## RAX Retinal homeobox protein Rx in Homo sapiens [Q9Y2V3]

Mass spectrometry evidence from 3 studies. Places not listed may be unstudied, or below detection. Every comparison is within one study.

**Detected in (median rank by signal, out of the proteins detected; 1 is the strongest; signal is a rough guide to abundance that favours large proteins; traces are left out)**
embryoid bodies; #4900 of 9000 (1 study)
foreskin fibroblasts; #6200 of 9000 (1 study)

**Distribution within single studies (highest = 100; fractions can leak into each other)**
embryoid bodies 100, foreskin fibroblasts 54, embryonic stem cells 32

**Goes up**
embryoid body differentiation vs undifferentiated stem cells — embryoid bodies differentiated from human H9 embryonic stem cells vs human H9 embryonic stem cells — 2.9x (n=3)

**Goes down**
etoposide-resistant WERI-ETOR vs parental WERI-RB1 — human WERI-RB1 retinoblastoma cells — 3.4x (n=5)

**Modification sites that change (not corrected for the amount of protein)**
S112 phosphorylation (Q9Y2V3): 1 day vs 0 min of differentiation — human pluripotent stem cells differentiating into cerebral organoids — 2.6x higher (n=4)
S112 phosphorylation (Q9Y2V3): 4 days vs 0 min of differentiation — human pluripotent stem cells differentiating into cerebral organoids — 6.6x higher (n=4)
S112 phosphorylation (Q9Y2V3): 8 days vs 0 min of differentiation — human pluripotent stem cells differentiating into cerebral organoids — 3.2x higher (n=4)